Polar metabolites in human K562 cells grown in standard folic acid

K562 is a human chronic myeloid leukaemia cell line with erythroid features, often used to model red-cell progenitors. Here the cells were grown for 6 days in RPMI with 2000 nM folic acid plus drug vehicle, the control condition for a study of folate depletion. Polar metabolites were extracted in 80% methanol and measured by targeted HILIC LC-MS against a library of standards.

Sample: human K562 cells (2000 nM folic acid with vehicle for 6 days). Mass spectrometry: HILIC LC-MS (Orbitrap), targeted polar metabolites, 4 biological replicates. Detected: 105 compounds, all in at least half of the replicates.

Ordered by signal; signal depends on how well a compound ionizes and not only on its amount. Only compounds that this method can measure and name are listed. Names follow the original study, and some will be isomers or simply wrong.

Phosphocholine
Proline
Glutamine
Glycerophosphocholine
Glutathione
Arginine
Citric acid
Histidine
Leucine
Glutamic acid
Isoleucine
1-Methylnicotinamide
Pantothenic acid
myo-Inositol
Palmitic acid
Methionine
Aspartic acid
2-Hydroxyglutaric acid
Betaine
Creatine
ATP
Tyrosine
Valine
S-Adenosylmethionine
GABA
Lactic acid
Threonine
NAD+
Asparagine
UTP
Pyridoxine
Tryptophan
Phenylalanine
Nicotinamide
beta-Alanine
Cystathionine
Carnitine
Methionine sulfoxide
5'-Methylthioadenosine
Glyceric acid
Lysine
Glutathione disulfide
Serine
CAR 5:0
Choline
UDP-N-acetylglucosamine
CAR 2:0
AICAR
Mevalonic acid
2-Oxoglutaric acid
Glucose 6-phosphate
ADP
CTP
cis-Aconitic acid
Glycineamide ribonucleotide
GTP
3-Phosphoglyceric acid
Glycine
Urocanic acid
Taurine
Dihydroxyacetone phosphate
Ornithine
UDP
CAR 3:0
Succinic acid
Phosphoenolpyruvic acid
Sarcosine
Alanine
3-Methyl-2-oxopentanoic acid
S-Adenosylhomocysteine
N-Formylmethionine
Fructose 1,6-bisphosphate
Sedoheptulose 7-phosphate
Mannose
NADP+
GDP
Phosphocreatine
Itaconic acid
Acetyl-CoA
6-Phosphogluconic acid
Pyruvic acid
CDP
Orotic acid
N-Acetylglutamic acid
2-Oxobutyric acid
2,3-Bisphosphoglyceric acid
UMP
Kynurenine
IMP
Cystine
cAMP
Succinyl-CoA
Hypoxanthine
N-Acetylphenylalanine
Ribose 1-phosphate
Phosphoserine
dATP
Phosphoethanolamine
dCTP
GMP
Cytidine
Sorbitol
Erythrose 4-phosphate
Cysteic acid
CMP

Phosphocholine and glycerophosphocholine, both intermediates of phosphatidylcholine turnover, rank among the most abundant metabolites, together with proline, glutamine and glutathione.